Srgn, Serglycin, Mus musculus

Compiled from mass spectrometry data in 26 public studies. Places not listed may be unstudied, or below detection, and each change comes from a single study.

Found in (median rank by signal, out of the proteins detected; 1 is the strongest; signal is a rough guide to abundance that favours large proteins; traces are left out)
- cerebrospinal fluid — #860 of 2200 (1 study)
- mast cells — #1600 of 6600 (1 study)
- peritoneal macrophages — #1800 of 6800 (1 study)
- hematopoietic progenitor cells — #1900 of 6600 (1 study)
- synovial fluid — #1300 of 2000 (1 study)
- Th17 cells — #1800 of 3100 (1 study)
- lineage-negative bone marrow cells — #2100 of 4000 (1 study)
- bone marrow neutrophils — #2700 of 4200 (1 study)
- preMegE bone marrow progenitors — #2800 of 4200 (1 study)
- lymph node T cells — #3800 of 7000 (1 study)
- CD8+ T cells — #4200 of 7300 (2 studies, 4000 to 4400)
- spleen — #4600 of 8600 (2 studies, 4400 to 4900)
- cultured microglia — #4300 of 7000 (1 study)
- γδT17 cells — #4000 of 6100 (1 study)
- Th2 cells — #4900 of 7200 (1 study)
- blood progenitor cells — #5500 of 8300 (1 study)

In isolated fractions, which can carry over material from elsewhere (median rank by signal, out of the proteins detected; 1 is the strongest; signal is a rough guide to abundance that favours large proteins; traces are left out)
- brain microvessels, microvascular fragments — #2600 of 9100 (1 study)

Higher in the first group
- MYCi361 vs untreated, both activated — primary B cells from mouse lymph nodes — 2.4x (n=3)
- TLR9 ligand added vs none, in wild-type B cells stimulated with anti-IgM and anti-CD40 — splenic CD23+ B cells from mice, purified and stimulated in vitro — 3.1x (n=4)
- TLR9 ligand added vs none, in Rock1 knockout B cells stimulated with anti-IgM and anti-CD40 — splenic CD23+ B cells from mice, purified and stimulated in vitro — 4.5x (n=4)
- anti-IgM + anti-CD40 (40 h) vs naive — B cells purified from lymph nodes of adult C57BL/6 mice — quantified only in IgM + CD40 (n=3)
- mTOR inhibitor (5 days) vs normal E4.5 — single pre-implantation mouse embryos — 2.6x (n=4)
- IL-4 vs untreated — cultured primary mouse mast cells — 2.2x (n=4)
- IgE and IL-4 vs untreated — cultured primary mouse mast cells — 2.1x (n=4)
- LPS (24 h) vs untreated — serum-free culture medium (secretome) of mouse RAW 264.7 macrophage cells — 23x (n=3)

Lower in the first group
- FOXO inhibitor vs none, both with L-carnitine under mTOR inhibitor for 5 days — single pre-implantation mouse embryos — 2.7x (n=5)
- GATA-2 -77 enhancer mutant vs wild type — FACS-sorted blood progenitor cells from mice — 1.6x (n=3)
- adenine-induced chronic kidney disease vs control diet, both vehicle-treated — tibial bone marrow of adult male C57BL/6JCrl mice — 1.7x (n=5)
- FOXK1 overexpression vs empty vector, both activated with CD3/CD28 for 48 h — primary CD4+ T cells from mice transduced with a Foxk1 vector vs primary CD4+ T cells from mice transduced with an empty vector — 2.5x (n=4)
- cycloheximide vs none, during 4.5 h anti-CD3 restimulation, wild type — in vitro activated cytotoxic T lymphocytes from mouse, maintained in IL-2 — 9.7x (n=4)